Title: Protein composition of whole mouse liver tissue (C57BL/6NTac males) (1 to 344 of 4473)

Whole liver was collected from chow-fed adult male C57BL/6NTac mice and its proteins were measured by label-free data-independent mass spectrometry. It serves as the in vivo reference against which freshly isolated and cultured hepatocytes from the same study are compared. Besides hepatocytes, the tissue contains Kupffer, stellate, endothelial and biliary cells, along with extracellular matrix and blood.

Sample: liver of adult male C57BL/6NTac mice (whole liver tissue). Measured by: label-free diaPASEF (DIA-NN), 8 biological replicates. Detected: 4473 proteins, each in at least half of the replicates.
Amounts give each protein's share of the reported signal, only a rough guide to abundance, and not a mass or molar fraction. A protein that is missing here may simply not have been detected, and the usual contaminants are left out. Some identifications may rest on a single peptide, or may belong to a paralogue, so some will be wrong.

Rank,Gene,Protein name,Abundance (%)
1,H1-4,Histone H1.4,1
2,Sod1,Superoxide dismutase [Cu-Zn],0.88
3,Fabp1,"Fatty acid-binding protein, liver",0.82
4,Mup17/Mup1/Mup2,Major urinary protein 17,0.75
5,Hbb-b1/Hbb-y,Hemoglobin subunit beta-1,0.72
6,Txn,Thioredoxin,0.71
7,Cox5a,"Cytochrome c oxidase subunit 5A, mitochondrial",0.7
8,Ppia,Peptidyl-prolyl cis-trans isomerase A,0.66
9,Hba,Hemoglobin subunit alpha,0.65
10,Rida,2-iminobutanoate/2-iminopropanoate deaminase,0.63
11,Prdx6,Peroxiredoxin-6,0.62
12,Pgrmc1,Membrane-associated progesterone receptor component 1,0.57
13,Hspa9,"Stress-70 protein, mitochondrial",0.55
14,Hspe1,"10 kDa heat shock protein, mitochondrial",0.51
15,Atp5pd,"ATP synthase peripheral stalk subunit d, mitochondrial",0.5
16,Dbi,Acyl-CoA-binding protein,0.5
17,Nherf1,Na(+)/H(+) exchange regulatory cofactor NHE-RF1,0.5
18,P4hb,Protein disulfide-isomerase,0.49
19,Ca3,Carbonic anhydrase 3,0.49
20,Pdia3,Protein disulfide-isomerase A3,0.49
21,Cps1,"Carbamoyl-phosphate synthase [ammonia], mitochondrial",0.48
22,Tpm3/Tpm1/Tpm2,Tropomyosin alpha-3 chain,0.48
23,Mif,Macrophage migration inhibitory factor,0.48
24,Rps28,Small ribosomal subunit protein eS28,0.48
25,Cyb5a,Cytochrome b5,0.46
26,Mup1/Mup2,Major urinary protein 1,0.45
27,Hspa5,Endoplasmic reticulum chaperone BiP,0.45
28,H1-2/H1-3,Histone H1.2,0.45
29,C1qbp,"Complement component 1 Q subcomponent-binding protein, mitochondrial",0.45
30,Rplp2,Large ribosomal subunit protein P2,0.44
31,Eef1d,Elongation factor 1-delta,0.43
32,H2az1/H2az2/H2ac20/…,Histone H2A.Z,0.42
33,Pebp1,Phosphatidylethanolamine-binding protein 1,0.42
34,Atp5f1d,"ATP synthase F(1) complex subunit delta, mitochondrial",0.42
35,Atp5pf,"ATP synthase peripheral stalk subunit F6, mitochondrial",0.41
36,Uqcrb,Cytochrome b-c1 complex subunit 7,0.4
37,H2ac21,Histone H2A type 2-B,0.39
38,Ndufab1,"Acyl carrier protein, mitochondrial",0.39
39,Alb,Albumin,0.38
40,Krt18,"Keratin, type I cytoskeletal 18",0.38
41,Scp2,Sterol carrier protein 2,0.37
42,Ndrg2,Protein NDRG2,0.37
43,Calr,Calreticulin,0.35
44,Myl6/Myl6b,Myosin light polypeptide 6,0.35
45,Rps19,Small ribosomal subunit protein eS19,0.35
46,Uqcrfs1,"Cytochrome b-c1 complex subunit Rieske, mitochondrial",0.35
47,Gstp1,Glutathione S-transferase P 1,0.34
48,Actb/Actg1/Actg2,"Actin, cytoplasmic 1",0.34
49,Uqcrh,"Cytochrome b-c1 complex subunit 6, mitochondrial",0.34
50,Mdh1,"Malate dehydrogenase, cytoplasmic",0.34
51,Vim,Vimentin,0.33
52,Psme1,Proteasome activator complex subunit 1,0.33
53,Sdhb,"Succinate dehydrogenase [ubiquinone] iron-sulfur subunit, mitochondrial",0.33
54,Txndc5,Thioredoxin domain-containing protein 5,0.33
55,Hspa1l/Hspa2/Hspa1b/…,Heat shock 70 kDa protein 1-like,0.32
56,Apoa1,Apolipoprotein A-I,0.32
57,Glo1,Lactoylglutathione lyase,0.31
58,Mcfd2,Multiple coagulation factor deficiency protein 2 homolog,0.31
59,H1-0,Histone H1.0,0.31
60,Fdx1,"Adrenodoxin, mitochondrial",0.3
61,Gapdh,Glyceraldehyde-3-phosphate dehydrogenase,0.3
62,Tubb4b,Tubulin beta-4B chain,0.3
63,Ndufv3,"NADH dehydrogenase [ubiquinone] flavoprotein 3, mitochondrial",0.29
64,Atp5f1b,"ATP synthase F(1) complex catalytic subunit beta, mitochondrial",0.29
65,Glrx5,"Glutaredoxin-related protein 5, mitochondrial",0.29
66,Cox6b1,Cytochrome c oxidase subunit 6B1,0.29
67,Cox5b,"Cytochrome c oxidase subunit 5B, mitochondrial",0.29
68,Ssr1,Translocon-associated protein subunit alpha,0.28
69,Cyb5b,Cytochrome b5 type B,0.28
70,Ddt,D-dopachrome decarboxylase,0.28
71,Acaa2,"3-ketoacyl-CoA thiolase, mitochondrial",0.27
72,Ncl,Nucleolin,0.27
73,Lrrc59,Leucine-rich repeat-containing protein 59,0.27
74,Ndufs8,"NADH dehydrogenase [ubiquinone] iron-sulfur protein 8, mitochondrial",0.27
75,Myl12b/Myl9,Myosin regulatory light chain 12B,0.27
76,Park7,Parkinson disease protein 7 homolog,0.26
77,Rps27a,Ubiquitin-ribosomal protein eS31 fusion protein,0.26
78,Krt8/Vim/Des/…,"Keratin, type II cytoskeletal 8",0.26
79,Serpina1b/Serpina1c/Serpina1d,Alpha-1-antitrypsin 1-2,0.26
80,Apoe,Apolipoprotein E,0.26
81,Hnrnpa2b1,Heterogeneous nuclear ribonucleoproteins A2/B1,0.25
82,Arg1,Arginase-1,0.25
83,Eef1b/Eef1d,Elongation factor 1-beta,0.25
84,Cnpy2,Protein canopy homolog 2,0.25
85,Ywhag/Ywhae/Ywhaz/…,14-3-3 protein gamma,0.25
86,Hebp1,Heme-binding protein 1,0.24
87,Pdia6,Protein disulfide-isomerase A6,0.24
88,Prkcsh,Glucosidase 2 subunit beta,0.24
89,Serpina1d,Alpha-1-antitrypsin 1-4,0.24
90,Atox1,Copper transport protein ATOX1,0.23
91,Hsp90b1/Hsp90ab1,Endoplasmin,0.23
92,Ak3,"GTP:AMP phosphotransferase AK3, mitochondrial",0.23
93,Manf,Mesencephalic astrocyte-derived neurotrophic factor,0.23
94,Calm1/Calm2/Calm3,Calmodulin-1,0.23
95,Gsta3,Glutathione S-transferase A3,0.23
96,Timm8a1,Mitochondrial import inner membrane translocase subunit Tim8 A,0.22
97,Anp32a,Acidic leucine-rich nuclear phosphoprotein 32 family member A,0.22
98,Pnpo,Pyridoxine-5'-phosphate oxidase,0.22
99,Ctsb,Cathepsin B,0.22
100,Uox,Uricase,0.21
101,Ybx1,Y-box-binding protein 1,0.21
102,Rps25,Small ribosomal subunit protein eS25,0.21
103,Gpx1,Glutathione peroxidase 1,0.21
104,Ak2,"Adenylate kinase 2, mitochondrial",0.21
105,Atp5po,"ATP synthase peripheral stalk subunit OSCP, mitochondrial",0.21
106,Txn2,"Thioredoxin, mitochondrial",0.2
107,Ptma,Prothymosin alpha,0.2
108,Ptges3,Prostaglandin E synthase 3,0.2
109,Ttc36,Tetratricopeptide repeat protein 36,0.2
110,Sptan1,"Spectrin alpha chain, non-erythrocytic 1",0.2
111,Cmpk1,UMP-CMP kinase,0.2
112,Hspd1,"60 kDa heat shock protein, mitochondrial",0.2
113,Ctsz,Cathepsin Z,0.2
114,Canx,Calnexin,0.2
115,Psap,Prosaposin,0.19
116,Ndufv2,"NADH dehydrogenase [ubiquinone] flavoprotein 2, mitochondrial",0.19
117,Ttr,Transthyretin,0.19
118,Mrpl12,Large ribosomal subunit protein bL12m,0.19
119,Hint1,Adenosine 5'-monophosphoramidase HINT1,0.19
120,Adh1,Alcohol dehydrogenase 1,0.19
121,Timm13,Mitochondrial import inner membrane translocase subunit Tim13,0.19
122,H2bc14/H2bc9/H2bc18/…,Histone H2B type 1-M,0.19
123,Ddah1,"N(G),N(G)-dimethylarginine dimethylaminohydrolase 1",0.18
124,Prdx1,Peroxiredoxin-1,0.18
125,Clta,Clathrin light chain A,0.18
126,Selenbp1/Selenbp2,Methanethiol oxidase,0.18
127,Rplp1,Large ribosomal subunit protein P1,0.18
128,Gorasp2,Golgi reassembly-stacking protein 2,0.18
129,Lipa,Lysosomal acid lipase/cholesteryl ester hydrolase,0.18
130,Bhmt,Betaine--homocysteine S-methyltransferase 1,0.18
131,Stip1,Stress-induced-phosphoprotein 1,0.17
132,Pdlim1,PDZ and LIM domain protein 1,0.17
133,Cuta,Protein CutA,0.17
134,Tubb1/Tubb4b/Tubb5/…,Tubulin beta-1 chain,0.17
135,Nucb1,Nucleobindin-1,0.17
136,Serbp1,SERPINE1 mRNA-binding protein 1,0.17
137,Aldh2,"Aldehyde dehydrogenase, mitochondrial",0.17
138,Fabp5,Fatty acid-binding protein 5,0.17
139,Jchain,Immunoglobulin J chain,0.17
140,H1-5,Histone H1.5,0.16
141,Gstm1,Glutathione S-transferase Mu 1,0.16
142,Tagln2,Transgelin-2,0.16
143,Fus,RNA-binding protein FUS,0.16
144,Fxyd1,Phospholemman,0.16
145,Mup2,Major urinary protein 2,0.16
146,Ass1,Argininosuccinate synthase,0.16
147,Haao,"3-hydroxyanthranilate 3,4-dioxygenase",0.16
148,Tpi1,Triosephosphate isomerase,0.16
149,Fbp1,"Fructose-1,6-bisphosphatase 1",0.16
150,Ube2l3,Ubiquitin-conjugating enzyme E2 L3,0.15
151,Rrbp1,Ribosome-binding protein 1,0.15
152,Creld2,Protein disulfide isomerase Creld2,0.15
153,Eef1a1,Elongation factor 1-alpha 1,0.15
154,Map4,Microtubule-associated protein 4,0.15
155,Bsg,Basigin,0.15
156,Pgk1,Phosphoglycerate kinase 1,0.15
157,Mup3,Major urinary protein 3,0.15
158,Hnrnpk,Heterogeneous nuclear ribonucleoprotein K,0.15
159,Aldh7a1,Alpha-aminoadipic semialdehyde dehydrogenase,0.15
160,Nfu1,"NFU1 iron-sulfur cluster scaffold homolog, mitochondrial",0.14
161,Calu,Calumenin,0.14
162,Ufm1,Ubiquitin-fold modifier 1,0.14
163,Ywhaz,14-3-3 protein zeta/delta,0.14
164,Os9,Protein OS-9,0.14
165,Prdx4,Peroxiredoxin-4,0.14
166,Eif5a,Eukaryotic translation initiation factor 5A-1,0.14
167,Atp5f1a,"ATP synthase F(1) complex subunit alpha, mitochondrial",0.14
168,Hnrnpab,Heterogeneous nuclear ribonucleoprotein A/B,0.14
169,Myl1,"Myosin light chain 1/3, skeletal muscle isoform",0.14
170,Lasp1,LIM and SH3 domain protein 1,0.14
171,Apoa2,Apolipoprotein A-II,0.14
172,Prdx5,"Peroxiredoxin-5, mitochondrial",0.14
173,Npm1,Nucleophosmin,0.14
174,Aldob,Fructose-bisphosphate aldolase B,0.14
175,Gsta4/Gsta3,Glutathione S-transferase A4,0.14
176,Sord,Sorbitol dehydrogenase,0.13
177,Eif3j1,Eukaryotic translation initiation factor 3 subunit J-A,0.13
178,Lamp2,Lysosome-associated membrane glycoprotein 2,0.13
179,Nap1l1,Nucleosome assembly protein 1-like 1,0.13
180,Rgn,Regucalcin,0.13
181,Rps21,Small ribosomal subunit protein eS21,0.13
182,Ethe1,"Persulfide dioxygenase ETHE1, mitochondrial",0.13
183,Eno1,Alpha-enolase,0.13
184,Cycs,"Cytochrome c, somatic",0.13
185,Mtdh,Protein LYRIC,0.13
186,Eif4h,Eukaryotic translation initiation factor 4H,0.13
187,Cat,Catalase,0.13
188,Idh1,Isocitrate dehydrogenase [NADP] cytoplasmic,0.13
189,Coq8a,"Atypical kinase COQ8A, mitochondrial",0.13
190,Srsf1,Serine/arginine-rich splicing factor 1,0.13
191,Erp44,Endoplasmic reticulum resident protein 44,0.12
192,Caprin1,Caprin-1,0.12
193,Itgb1,Integrin beta-1,0.12
194,Ahcy,Adenosylhomocysteinase,0.12
195,Tpt1,Translationally-controlled tumor protein,0.12
196,Nudt7,Peroxisomal coenzyme A diphosphatase NUDT7,0.12
197,Urad,2-oxo-4-hydroxy-4-carboxy-5-ureidoimidazoline decarboxylase,0.12
198,Lrpap1,Alpha-2-macroglobulin receptor-associated protein,0.12
199,Hmgb1,High mobility group protein B1,0.12
200,St13,Hsc70-interacting protein,0.12
201,Psmc3,26S proteasome regulatory subunit 6A,0.12
202,Chchd3,MICOS complex subunit Mic19,0.12
203,Hmgn5,High mobility group nucleosome-binding domain-containing protein 5,0.12
204,Hsp90ab1,Heat shock protein HSP 90-beta,0.12
205,Pafah1b2,Platelet-activating factor acetylhydrolase IB subunit alpha2,0.12
206,Inmt,Indolethylamine N-methyltransferase,0.12
207,Hspa2/Hspa8,Heat shock-related 70 kDa protein 2,0.12
208,H2ac20/Hist2h2aa1,Histone H2A type 2-C,0.12
209,Pdap1,28 kDa heat- and acid-stable phosphoprotein,0.12
210,Mat1a,S-adenosylmethionine synthase isoform type-1,0.11
211,Lgals1,Galectin-1,0.11
212,Rad23b,UV excision repair protein RAD23 homolog B,0.11
213,Cttn,Src substrate cortactin,0.11
214,Dctn2,Dynactin subunit 2,0.11
215,Ftl1,Ferritin light chain 1,0.11
216,Hspa8,Heat shock cognate 71 kDa protein,0.11
217,Eif1,Eukaryotic translation initiation factor 1,0.11
218,Khsrp,Far upstream element-binding protein 2,0.11
219,Nolc1,Nucleolar and coiled-body phosphoprotein 1,0.11
220,Asgr1,Asialoglycoprotein receptor 1,0.11
221,Clu,Clusterin,0.11
222,Scarb2,Lysosome membrane protein 2,0.11
223,Ndufs6,"NADH dehydrogenase [ubiquinone] iron-sulfur protein 6, mitochondrial",0.11
224,Set,Protein SET,0.11
225,Rpl31,Large ribosomal subunit protein eL31,0.11
226,Ubqln1,Ubiquilin-1,0.11
227,Coq9,"Ubiquinone biosynthesis protein COQ9, mitochondrial",0.11
228,Borcs6,BLOC-1-related complex subunit 6,0.1
229,Rps12,Small ribosomal subunit protein eS12,0.1
230,Hsp90aa1/Hsp90ab1,Heat shock protein HSP 90-alpha,0.1
231,Anxa5,Annexin A5,0.1
232,Carhsp1,Calcium-regulated heat stable protein 1,0.1
233,Hmgcs2,"Hydroxymethylglutaryl-CoA synthase, mitochondrial",0.1
234,Ewsr1,RNA-binding protein EWS,0.1
235,Pym1,Partner of Y14 and mago,0.1
236,Cdv3,Protein CDV3,0.1
237,Hnrnpd/Hnrnpdl,Heterogeneous nuclear ribonucleoprotein D0,0.1
238,Tpm1,Tropomyosin alpha-1 chain,0.099
239,Q91V76,Ester hydrolase C11orf54 homolog,0.099
240,Rps20,Small ribosomal subunit protein uS10,0.099
241,Tmpo,"Lamina-associated polypeptide 2, isoforms beta/delta/epsilon/gamma",0.098
242,Tkfc,Triokinase/FMN cyclase,0.097
243,Aldh1a7/Aldh1a1,"Aldehyde dehydrogenase, cytosolic 1",0.096
244,Btf3,Transcription factor BTF3,0.096
245,Cyc1,"Cytochrome c1, heme protein, mitochondrial",0.096
246,Ces3a/Ces3b,Carboxylesterase 3A,0.095
247,Psma5,Proteasome subunit alpha type-5,0.095
248,Ceacam1,Cell adhesion molecule CEACAM1,0.095
249,Acbd5,Acyl-CoA-binding domain-containing protein 5,0.095
250,Uqcrc1,"Cytochrome b-c1 complex subunit 1, mitochondrial",0.095
251,Cltb,Clathrin light chain B,0.093
252,Sarnp,SAP domain-containing ribonucleoprotein,0.093
253,Rps15,Small ribosomal subunit protein uS19,0.092
254,Snrnp70,U1 small nuclear ribonucleoprotein 70 kDa,0.091
255,Atp5me,"ATP synthase F(0) complex subunit e, mitochondrial",0.09
256,Eif4b,Eukaryotic translation initiation factor 4B,0.09
257,Srsf3,Serine/arginine-rich splicing factor 3,0.09
258,Tpd52l2,Tumor protein D54,0.09
259,Nap1l4,Nucleosome assembly protein 1-like 4,0.089
260,Cnbp,CCHC-type zinc finger nucleic acid binding protein,0.088
261,Vapb/Vapa,Vesicle-associated membrane protein-associated protein B,0.088
262,Psmd9,26S proteasome non-ATPase regulatory subunit 9,0.088
263,Pgrmc2,Membrane-associated progesterone receptor component 2,0.088
264,Anp32b,Acidic leucine-rich nuclear phosphoprotein 32 family member B,0.087
265,Mavs,Mitochondrial antiviral-signaling protein,0.086
266,Atp6v1g1,V-type proton ATPase subunit G 1,0.086
267,Cox7a2,"Cytochrome c oxidase subunit 7A2, mitochondrial",0.086
268,Cast,Calpastatin,0.086
269,B2m,Beta-2-microglobulin,0.085
270,Hibadh,"3-hydroxyisobutyrate dehydrogenase, mitochondrial",0.084
271,Rpl19,Large ribosomal subunit protein eL19,0.084
272,Plin3,Perilipin-3,0.084
273,Pdcd5,Programmed cell death protein 5,0.083
274,Atp1b1,Sodium/potassium-transporting ATPase subunit beta-1,0.082
275,Scpep1,Retinoid-inducible serine carboxypeptidase,0.082
276,Sec61b,Protein transport protein Sec61 subunit beta,0.082
277,Dynlrb1,Dynein light chain roadblock-type 1,0.081
278,Erh,Enhancer of rudimentary homolog,0.081
279,Sh3bgrl,Adapter Sh3bgrl,0.081
280,Glud1,"Glutamate dehydrogenase 1, mitochondrial",0.081
281,Arpc5l,Actin-related protein 2/3 complex subunit 5-like protein,0.08
282,Gsto1,Glutathione S-transferase omega-1,0.08
283,Aldh1l1,Cytosolic 10-formyltetrahydrofolate dehydrogenase,0.079
284,Nsfl1c,NSFL1 cofactor p47,0.078
285,Glul,Glutamine synthetase,0.078
286,Ccdc124,Coiled-coil domain-containing protein 124,0.077
287,Ldha,L-lactate dehydrogenase A chain,0.077
288,Etfa,"Electron transfer flavoprotein subunit alpha, mitochondrial",0.075
289,Banf1,Barrier-to-autointegration factor,0.075
290,Bola1,BolA-like protein 1,0.075
291,Alcam,CD166 antigen,0.075
292,Ahsg,Alpha-2-HS-glycoprotein,0.074
293,Tcea1,Transcription elongation factor A protein 1,0.073
294,Hpd,4-hydroxyphenylpyruvate dioxygenase,0.073
295,Anxa6,Annexin A6,0.073
296,Ndufa7,NADH dehydrogenase [ubiquinone] 1 alpha subcomplex subunit 7,0.073
297,Mup20,Major urinary protein 20,0.072
298,Kgd4,Alpha-ketoglutarate dehydrogenase component 4,0.072
299,Nme1/Nme2,Nucleoside diphosphate kinase A,0.071
300,Actg2,"Actin, gamma-enteric smooth muscle",0.071
301,Sumo3,Small ubiquitin-related modifier 3,0.071
302,Hp,Haptoglobin,0.071
303,Akr1c6,Estradiol 17 beta-dehydrogenase 5,0.071
304,Eif2s2,Eukaryotic translation initiation factor 2 subunit 2,0.07
305,Cdh1,Cadherin-1,0.07
306,Prdx3,"Thioredoxin-dependent peroxide reductase, mitochondrial",0.07
307,Trap1,"Heat shock protein 75 kDa, mitochondrial",0.07
308,Lmnb2,Lamin-B2,0.069
309,Acin1,Apoptotic chromatin condensation inducer in the nucleus,0.069
310,Pcbd1,Pterin-4-alpha-carbinolamine dehydratase,0.069
311,Fga,Fibrinogen alpha chain,0.069
312,Pzp,Pregnancy zone protein,0.069
313,Clint1,Clathrin interactor 1,0.069
314,Ctsl,Procathepsin L,0.068
315,Rbbp4/Rbbp7,Histone-binding protein RBBP4,0.068
316,Fcgrt,IgG receptor FcRn large subunit p51,0.068
317,Hdgf,Hepatoma-derived growth factor,0.068
318,Eny2,Transcription and mRNA export factor ENY2,0.068
319,Apoa4,Apolipoprotein A-IV,0.068
320,Cox4i1,"Cytochrome c oxidase subunit 4 isoform 1, mitochondrial",0.068
321,Skp1,S-phase kinase-associated protein 1,0.067
322,Mgst1,Microsomal glutathione S-transferase 1,0.067
323,Lamp1,Lysosome-associated membrane glycoprotein 1,0.067
324,Eif4ebp1,Eukaryotic translation initiation factor 4E-binding protein 1,0.067
325,Q5EBG8,Uncharacterized protein C1orf50 homolog,0.067
326,Marcks,Myristoylated alanine-rich C-kinase substrate,0.067
327,Actn4,Alpha-actinin-4,0.067
328,Mtpn,Myotrophin,0.067
329,Sod2,"Superoxide dismutase [Mn], mitochondrial",0.066
330,Cnn3,Calponin-3,0.065
331,Suclg2,"Succinate--CoA ligase [GDP-forming] subunit beta, mitochondrial",0.065
332,Abhd14b,Putative protein-lysine deacylase ABHD14B,0.065
333,Ppa1,Inorganic pyrophosphatase,0.065
334,Npc2,NPC intracellular cholesterol transporter 2,0.064
335,Cox6a1,"Cytochrome c oxidase subunit 6A1, mitochondrial",0.064
336,Timm8b,Mitochondrial import inner membrane translocase subunit Tim8 B,0.064
337,Ranbp1,Ran-specific GTPase-activating protein,0.064
338,Hnrnpa3,Heterogeneous nuclear ribonucleoprotein A3,0.064
339,Gfer,FAD-linked sulfhydryl oxidase ALR,0.064
340,Ube2n,Ubiquitin-conjugating enzyme E2 N,0.063
341,Tubb3,Tubulin beta-3 chain,0.063
342,H2-K1,"H-2 class I histocompatibility antigen, K-B alpha chain",0.063
343,Btf3l4,Transcription factor BTF3 homolog 4,0.063
344,Chp1,Calcineurin B homologous protein 1,0.062

Abundant hepatocyte proteins rank near the top, including liver fatty acid-binding protein, major urinary proteins, the urea-cycle enzyme CPS1 and many respiratory-chain and ATP synthase subunits. Hemoglobin alpha and beta chains are also prominent because the organ holds blood.